A0JPQ7, Uncharacterized protein C19orf47 homolog in Rattus norvegicus

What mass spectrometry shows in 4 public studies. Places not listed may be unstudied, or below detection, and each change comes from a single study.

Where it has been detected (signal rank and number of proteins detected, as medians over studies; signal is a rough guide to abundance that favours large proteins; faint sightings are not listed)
• heart primordium	#4300 of 7200 (1 study)
• cardiomyocytes	#3800 of 5500 (1 study)
• cultured neuronal cells	#4200 of 6300 (1 study)
• heart	#4500 of 6700 (1 study)
• primitive heart tube	#4600 of 7100 (1 study)